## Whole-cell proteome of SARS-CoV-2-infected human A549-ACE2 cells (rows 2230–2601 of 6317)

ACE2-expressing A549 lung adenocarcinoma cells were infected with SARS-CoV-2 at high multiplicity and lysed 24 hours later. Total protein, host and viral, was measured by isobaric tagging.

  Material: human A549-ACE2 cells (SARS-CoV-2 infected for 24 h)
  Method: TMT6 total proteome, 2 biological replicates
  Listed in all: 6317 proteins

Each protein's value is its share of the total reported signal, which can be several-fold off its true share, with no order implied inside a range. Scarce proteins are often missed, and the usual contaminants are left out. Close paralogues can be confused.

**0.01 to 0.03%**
Ribosomal_L2_C domain-containing protein (A0A669KAX9); L-aminoadipate-semialdehyde dehydrogenase-phosphopantetheinyl transferase (AASDHPPT); Protein AATF (AATF); Ankyrin repeat- and BTB/POZ domain-containing protein 3 (ABTB3); Short/branched chain specific acyl-CoA dehydrogenase, mitochondrial (ACADSB); Cytosolic acyl coenzyme A thioester hydrolase (ACOT7); Long-chain-fatty-acid--CoA ligase 4 (ACSL4); AF4/FMR2 family member 4 (AFF4); Guanidino acid hydrolase, mitochondrial (AGMAT); S-adenosylhomocysteine hydrolase-like protein 1 (AHCYL1); A-kinase anchor protein 1, mitochondrial (AKAP1); A-kinase anchor protein 8 (AKAP8); Ankyrin repeat and KH domain-containing protein 1 (ANKHD1); Brefeldin A-inhibited guanine nucleotide-exchange protein 1 (ARFGEF1); Arfaptin-2 (ARFIP2); Guanine nucleotide exchange factor H1 (ARHGEF2); AT-rich interactive domain-containing protein 2 (ARID2); ADP-ribosylation factor-like protein 3 (ARL3); Actin-related protein 2/3 complex subunit 1B (ARPC1B).
Tether containing UBX domain for GLUT4 (ASPSCR1); V-type proton ATPase subunit (ATP6V0D1); Beta-1,4-galactosyltransferase 4 (B4GALT4); Calcium-binding protein 39 (CAB39); Coiled-coil domain-containing protein 25 (CCDC25); Coiled-coil domain-containing protein 91 (CCDC91); Cell division cycle protein 16 homolog (CDC16); Cell division control protein 42 homolog (CDC42); Cdc42 effector protein 4 (CDC42EP4); MICOS complex subunit MIC25 (CHCHD6); Charged multivesicular body protein 3 (CHMP3); Lipid scramblase CLPTM1L (CLPTM1L); Clathrin light chain A (CLTA); Carboxymethylenebutenolidase homolog (CMBL); Component of oligomeric Golgi complex 4 (COG4); Conserved oligomeric Golgi complex subunit 7 (COG7); Heme A synthase COX15 (COX15); Cytochrome c oxidase subunit 7A2, mitochondrial (COX7A2); Pre-mRNA-splicing factor CWC22 homolog (CWC22).
DAZ-associated protein 1 (DAZAP1); Drebrin (DBN1); mRNA-decapping enzyme 1A (DCP1A); DNA damage-binding protein 2 (DDB2); Density-regulated protein (DENR); Dehydrogenase/reductase SDR family member 4 (DHRS4); Dynein axonemal assembly factor 5 (DNAAF5); Enhancer of mRNA-decapping protein 3 (EDC3); Peroxisomal bifunctional enzyme (EHHADH); Eukaryotic translation initiation factor 4E (EIF4E); Mammalian ependymin-related protein 1 (EPDR1); Endoplasmic reticulum lectin 1 (ERLEC1); Erlin-1 (ERLIN1); Endoplasmic reticulum resident protein 44 (ERP44); Ribosomal RNA-processing protein 4 (EXOSC2); Junctional adhesion molecule A (F11R); 2-oxoisovalerate dehydrogenase subunit alpha (F5H5P2); Protein NOXP20 (FAM114A1); Protein FAM98A (FAM98A).
Protein farnesyltransferase/geranylgeranyltransferase type-1 subunit alpha (FNTA); Cyclin-G-associated kinase (GAK); UDP-glucose 4-epimerase (GALE); ATPase GET3 (GET3); Alpha-galactosidase (GLA); Guanine nucleotide-binding protein subunit alpha-11 (GNA11); Golgin subfamily A member 7 (GOLGA7); Glycerol-3-phosphate dehydrogenase 1-like protein (GPD1L); Histone H1.5 (H1-5); Heterogeneous nuclear ribonucleoprotein H2 (HNRNPH2); Inositol monophosphatase 2 (IMPA2); Phosphatidylinositol 3,4,5-trisphosphate 5-phosphatase 2 (INPPL1); Interferon regulatory factor 2-binding protein 1 (IRF2BP1); Iron-sulfur cluster assembly enzyme ISCU, mitochondrial (ISCU); Isochorismatase domain-containing protein 1 (ISOC1); Inositol 1,4,5-trisphosphate receptor-interacting protein (ITPRIP); Bifunctional arginine demethylase and lysyl-hydroxylase JMJD6 (JMJD6); KN motif and ankyrin repeat domain-containing protein 2 (KANK2); Kinesin-like protein KIF2C (KIF2C).
Kinesin light chain 4 (KLC4); Lipoma-preferred partner (LPP); Alpha-2-macroglobulin receptor-associated protein (LRPAP1); Leucine-rich repeat-containing protein 47 (LRRC47); LYR motif-containing protein 4 (LYRM4); MAP7 domain-containing protein 3 (MAP7D3); Microtubule-associated protein RP/EB family member 2 (MAPRE2); N(6)-adenosine-methyltransferase catalytic subunit METTL3 (METTL3); Methyltransferase-like protein 7B (METTL7B); Mitochondrial genome maintenance exonuclease 1 (MGME1); [F-actin]-monooxygenase MICAL3 (MICAL3); Helicase MOV-10 (MOV10); Large ribosomal subunit protein uL24m (MRPL24); Large ribosomal subunit protein bL27m (MRPL27); Large ribosomal subunit protein mL46 (MRPL46); Poly(A) RNA polymerase, mitochondrial (MTPAP); Myosin light polypeptide 6 (MYL6); SH2/SH3 adapter protein NCK1 (NCK1); NADH dehydrogenase [ubiquinone] 1 alpha subcomplex assembly factor 4 (NDUFAF4).
NADH dehydrogenase [ubiquinone] 1 beta subcomplex subunit 7 (NDUFB7); Nuclear factor NF-kappa-B p105 subunit (NFKB1); Protein NipSnap homolog 3A (NIPSNAP3A); Nucleolar protein 8 (NOL8); Ribosome biogenesis protein NOP53 (NOP53); Non-structural maintenance of chromosomes element 3 homolog (NSMCE3); Nucleoredoxin (NXN); 5-oxoprolinase (OPLAH); Origin recognition complex subunit 5 (ORC5); Platelet-activating factor acetylhydrolase IB subunit alpha1 (PAFAH1B3); Poly(ADP-ribose) glycohydrolase (PARG); InaD-like protein (PATJ); Pterin-4-alpha-carbinolamine dehydratase (PCBD1); Pyruvate dehydrogenase protein X component, mitochondrial (PDHX); Protein disulfide-isomerase A5 (PDIA5); PDZ domain-containing protein 8 (PDZD8); 6-phosphofructo-2-kinase (PFKFB3); GPI-anchor transamidase component PIGS (PIGS); Serine/threonine-protein kinase N1 (PKN1).
Bifunctional polynucleotide phosphatase/kinase (PNKP); Patatin-like phospholipase domain-containing protein 6 (PNPLA6); DNA polymerase epsilon catalytic subunit A (POLE); DNA-directed RNA polymerase I subunit RPA34 (POLR1G); Phosphopantothenate--cysteine ligase (PPCS); Peptidyl-prolyl cis-trans isomerase-like 1 (PPIL1); Inositol hexakisphosphate and diphosphoinositol-pentakisphosphate kinase (PPIP5K2); Protein phosphatase 1B (PPM1B); cAMP-dependent protein kinase (PRKACB); U4/U6 small nuclear ribonucleoprotein Prp4 (PRPF4); Ribose-phosphate pyrophosphokinase 1 (PRPS1); Protein PRRC2B (PRRC2B); Polypyrimidine tract-binding protein 1 (PTBP1); Serine/threonine-protein phosphatase 2A activator (PTPA); Aminoacyl-tRNA hydrolase (PTRH2); Pyrroline-5-carboxylate reductase (PYCR1); Glutamine and serine-rich protein 1 (QSER1); Geranylgeranyl transferase type-2 subunit alpha (RABGGTA); E3 ubiquitin-protein ligase RAD18 (RAD18).
mRNA export factor RAE1 (RAE1); Retinoblastoma-binding protein 5 (RBBP5); REST corepressor 1 (RCOR1); All-trans-retinol 13,14-reductase (RETSAT); Ribonuclease H2 subunit B (RNASEH2B); Protein XRP2 (RP2); 60S ribosomal protein L22-like 1 (RPL22L1); 60S ribosomal protein L27 (RPL27); Large ribosomal subunit protein P2 (RPLP2); 40S ribosomal protein S23 (RPS23); Small ribosomal subunit protein uS14 (RPS29); Ribonucleoside-diphosphate reductase subunit M2 B (RRM2B); Protein sel-1 homolog 1 (SEL1L); Serpin B8 (SERPINB8); Sidoreflexin (SFXN3); Superkiller complex protein 2 (SKIC2); Solute carrier family 2, facilitated glucose transporter member 3 (SLC2A3); Sodium bicarbonate cotransporter 3 (SLC4A7); Cystine/glutamate transporter (SLC7A11).
Nonsense-mediated mRNA decay factor SMG9 (SMG9); Synaptosomal-associated protein 23 (SNAP23); Cytospin-A (SPECC1L); Translocon-associated protein subunit delta (SSR4); Spermatid perinuclear RNA-binding protein (STRBP); Small ubiquitin-related modifier 1 (SUMO1); Surfeit locus protein 4 (SURF4); Supervillin (SVIL); Synapse-associated protein 1 (SYAP1); Synergin gamma (SYNRG); Transforming acidic coiled-coil-containing protein 3 (TACC3); TRPM8 channel-associated factor 1 (TCAF1); Testis-expressed protein 10 (TEX10); Protein THEM6 (THEM6); THO complex subunit 7 (THOC7); Mitochondrial import inner membrane translocase subunit Tim21 (TIMM21); Transmembrane protein 245 (TMEM245); TNF receptor-associated factor 2 (TRAF2); E3 ubiquitin-protein ligase TRIM33 (TRIM33).
Tetratricopeptide repeat protein 19, mitochondrial (TTC19); Tetratricopeptide repeat protein 4 (TTC4); Gamma-tubulin complex component 2 (TUBGCP2); Thioredoxin-like protein 1 (TXNL1); Ubiquitin-like modifier-activating enzyme 5 (UBA5); Ubiquitin-conjugating enzyme E2 Z (UBE2Z); Ubiquitin conjugation factor E4 B (UBE4B); Ufm1-specific protease 2 (UFSP2); UDP-glucuronosyltransferase 1A6 (UGT1A6); Cytochrome b-c1 complex subunit Rieske, mitochondrial (UQCRFS1); Probable U3 small nucleolar RNA-associated protein 11 (UTP11); U3 small nucleolar RNA-associated protein 18 homolog (UTP18); Vesicle-associated membrane protein 7 (VAMP7); Vacuolar protein sorting-associated protein 4B (VPS4B); Chromosome 6 open reading frame 55, isoform CRA_b (VTA1); WD repeat-containing protein 48 (WDR48); WD repeat-containing protein 55 (WDR55); YEATS domain-containing protein 2 (YEATS2); Zinc finger matrin-type protein 2 (ZMAT2).
Zyxin (ZYX).

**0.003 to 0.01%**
Leucine-rich repeat-containing protein 57 (A0A3B3ISV5); Alanine--tRNA ligase, mitochondrial (AARS2); ATP-binding cassette sub-family B member 10, mitochondrial (ABCB10); N-acyl-L-amino-acid amidohydrolase (ACY1); Succinate-semialdehyde dehydrogenase (ALDH5A1); RNA demethylase ALKBH5 (ALKBH5); AP-4 complex subunit epsilon-1 (AP4E1); DCC-interacting protein 13-alpha (APPL1); ADP-ribosylation factor GTPase-activating protein 3 (ARFGAP3); Activating signal cointegrator 1 complex subunit 1 (ASCC1); Arginyl-tRNA--protein transferase 1 (ATE1); Ubiquitin-like-conjugating enzyme ATG3 (ATG3); V-type proton ATPase subunit D (ATP6V1D); BRISC and BRCA1-A complex member 2 (BABAM2); BAG family molecular chaperone regulator 5 (BAG5); Brain-specific angiogenesis inhibitor 1-associated protein 2 (BAIAP2); Mitochondrial chaperone BCS1 (BCS1L); Vesicle transport protein SEC20 (BNIP1); Serine hydrolase BPHL (BPHL); 3'(2'),5'-bisphosphate nucleotidase 1 (BPNT1); Bromodomain-containing protein 4 (BRD4); Cholesin (C7orf50); Calcium/calmodulin-dependent protein kinase (CAMK2D); Carbonyl reductase [NADPH] 3 (CBR3); Coiled-coil and C2 domain-containing protein 1B (CC2D1B); Coiled-coil domain-containing protein 43 (CCDC43); Cyclin-K (CCNK).
Copper chaperone for superoxide dismutase (CCS); Cyclin-dependent kinase 13 (CDK13); CUG triplet repeat, RNA binding protein 1, isoform CRA_c (CELF1); Chromodomain-helicase-DNA-binding protein 3 (CHD3); Cytochrome c oxidase assembly factor 7 (COA7); Conserved oligomeric Golgi complex subunit 1 (COG1); Carnitine O-palmitoyltransferase 2, mitochondrial (CPT2); Procathepsin L (CTSL); Cathepsin Z (CTSZ); Cytochrome c (CYCS); Dystroglycan 1 (DAG1); Small ribosomal subunit protein mS29 (DAP3); DDB1- and CUL4-associated factor 1 (DCAF1); m7GpppX diphosphatase (DCPS); Phospholipase DDHD1 (DDHD1); Dihydroorotate dehydrogenase (quinone), mitochondrial (DHODH); Dehydrogenase/reductase SDR family member 7 (DHRS7); ATP-dependent RNA helicase DHX8 (DHX8); DnaJ homolog subfamily C member 11 (DNAJC11); Ethylmalonyl-CoA decarboxylase (ECHDC1); Elongator complex protein 2 (ELP2); ER membrane protein complex subunit 8 (EMC8); Beta-enolase (ENO3); E1A-binding protein p400 (EP400); Enhancer of rudimentary homolog (ERH); Electron transfer flavoprotein-ubiquinone oxidoreductase, mitochondrial (ETFDH); Ethanolamine kinase 1 (ETNK1).
Exocyst complex component 3 (EXOC3); Histone-lysine N-methyltransferase EZH2 (EZH2); Fragile X messenger ribonucleoprotein 1 (FMR1); Fibronectin (FN1); FAD-dependent oxidoreductase domain-containing protein 1 (FOXRED1); Ferritin light chain (FTL); Galactokinase (GALK1); Glutamine--fructose-6-phosphate aminotransferase [isomerizing] 2 (GFPT2); Guanine nucleotide-binding protein-like 1 (GNL1); N-acetylglucosamine-6-sulfatase (GNS); Glypican-1 (GPC1); General transcription factor 3C polypeptide 2 (GTF3C2); Beta-glucuronidase (GUSB); Glycogenin-1 (GYG1); HAUS augmin-like complex subunit 4 (HAUS4); Holocytochrome c-type synthase (HCCS); Histone deacetylase 2 (HDAC2); Adenosine 5'-monophosphoramidase HINT1 (HINT1); HLA class I histocompatibility antigen, A alpha chain (HLA-A); Hypoxanthine-guanine phosphoribosyltransferase (HPRT1); Isocitrate dehydrogenase [NAD] subunit gamma, mitochondrial (IDH3G); U3 small nucleolar ribonucleoprotein protein IMP4 (IMP4); Integrator complex subunit 13 (INTS13); Importin-4 (IPO4); Ras GTPase-activating-like protein IQGAP3 (IQGAP3); Protein ITPRID2 (ITPRID2); Kinesin-like protein KIF13A (KIF13A).
Kynurenine--oxoglutarate transaminase 3 (KYAT3); Lysosome-associated membrane glycoprotein 1 (LAMP1); Microtubule-associated protein 1S (MAP1S); Mitogen-activated protein kinase kinase kinase 20 (MAP3K20); Non-specific serine/threonine protein kinase (MARK2); Mediator of DNA damage checkpoint protein 1 (MDC1); Mediator of RNA polymerase II transcription subunit 14 (MED14); eEF1A lysine and N-terminal methyltransferase (METTL13); N(6)-adenosine-methyltransferase non-catalytic subunit METTL14 (METTL14); Calcium uptake protein 2, mitochondrial (MICU2); Mixed lineage kinase domain-like protein (MLKL); Multiple PDZ domain protein (MPDZ); Small ribosomal subunit protein uS10m (MRPS10); 28S ribosomal protein S34, mitochondrial (MRPS34); Metastasis-associated protein MTA1 (MTA1); N-acetyl-D-glucosamine kinase (NAGK); Gamma-soluble NSF attachment protein (NAPG); NADH dehydrogenase [ubiquinone] 1 beta subcomplex subunit 6 (NDUFB6); Nectin-2 (NECTIN2); Nipped-B protein (NIPBL); NmrA-like family domain-containing protein 1 (NMRAL1); 28S rRNA (cytosine-C(5))-methyltransferase (NSUN5); Numb-like protein (NUMBL); Nucleoporin p54 (NUP54); Nuclear valosin-containing protein-like (NVL); Oxysterol-binding protein-related protein 9 (OSBPL9); Poly(A) polymerase (PAPOLA).
Na(+)/H(+) exchange regulatory cofactor NHE-RF3 (PDZK1); Proline-, glutamic acid- and leucine-rich protein 1 (PELP1); Peroxisomal membrane protein PEX14 (PEX14); Phosphatidylinositol 4-kinase alpha (PI4KA); Phosphoinositide 3-kinase regulatory subunit 4 (PIK3R4); Peptidyl-prolyl cis-trans isomerase NIMA-interacting 1 (PIN1); Pleckstrin homology domain-containing family A member 7 (PLEKHA7); Pyridoxal phosphate homeostasis protein (PLPBP); Pyridoxal 5'-phosphate synthase (PNPO); DNA polymerase delta subunit 2 (POLD2); DNA-directed RNA polymerase III subunit RPC2 (POLR3B); Periphilin-1 (PPHLN1); Protein phosphatase 1 regulatory subunit 21 (PPP1R21); Nuclear inhibitor of protein phosphatase 1 (PPP1R8); Polyglutamine-binding protein 1 (PQBP1); 5'-AMP-activated protein kinase subunit gamma-1 (PRKAG1); Interferon-inducible double-stranded RNA-dependent protein kinase activator A (PRKRA); Protein arginine N-methyltransferase 3 (PRMT3); Major prion protein (PRNP); Pre-mRNA-processing factor 39 (PRPF39); Peroxiredoxin-like 2A (PRXL2A); Proteasome subunit beta type-1 (PSMB1); PSME3-interacting protein (PSME3IP1); N-acetyltaurine hydrolase (PTER); RNA-binding protein 5 (RBM5); RNA-binding protein 8A (RBM8A); Retinol dehydrogenase 14 (RDH14).
Receptor expression-enhancing protein (REEP4); Replicase polyprotein 1ab (rep) from Severe acute respiratory syndrome coronavirus 2; Replication factor C subunit 4 (RFC4); Chaperone Ric-8A (RIC8A); Regulator of microtubule dynamics protein 1 (RMDN1); 60S ribosomal protein L32 (RPL32); Ribonucleoside-diphosphate reductase subunit M2 (RRM2); U3 small nucleolar RNA-interacting protein 2 (RRP9); Protein S100-A13 (S100A13); SR-related and CTD-associated factor 8 (SCAF8); Sciellin (SCEL); Selenocysteine lyase (SCLY); Protein transport protein Sec24D (SEC24D); Histone-lysine N-methyltransferase SETD7 (SETD7); Electrogenic aspartate/glutamate antiporter SLC25A12, mitochondrial (SLC25A12); Vinexin (SORBS3); SPRY domain-containing protein 4 (SPRYD4); Signal sequence receptor subunit gamma (SSR3); Signal transducing adapter molecule 1 (STAM); Signal transducer and activator of transcription 5B (STAT5B); STIM1L (STIM1); Syntaxin-binding protein 1 (STXBP1); Syntaxin-binding protein 2 (STXBP2); Tax1-binding protein 1 (TAX1BP1); Very-long-chain enoyl-CoA reductase (TECR); Mitochondrial import inner membrane translocase subunit Tim17-B (TIMM17B); Tight junction protein ZO-2 (TJP2).
Transmembrane emp24 domain-containing protein 4 (TMED4); Transmembrane protein 41B (TMEM41B); Tripeptidyl aminopeptidase (TPP1); TRIO and F-actin-binding protein (TRIOBP); Activating signal cointegrator 1 (TRIP4); Thyroid receptor-interacting protein 6 (TRIP6); Elongation factor Ts, mitochondrial (TSFM); Tetraspanin-14 (TSPAN14); UBX domain-containing protein 1 (UBXN1); Unconventional prefoldin RPB5 interactor 1 (URI1); Intermembrane lipid transfer protein VPS13A (VPS13A); Serine/threonine-protein kinase VRK1 (VRK1); WD repeat-containing protein 5 (WDR5); Integrator complex assembly factor WDR73 (WDR73); Y-box-binding protein 1 (YBX1); Zinc finger C3H1 domain-containing protein (ZFC3H1); Zinc finger protein 609 (ZNF609); Zinc finger protein 706 (ZNF706); Zinc finger protein ZPR1 (ZPR1).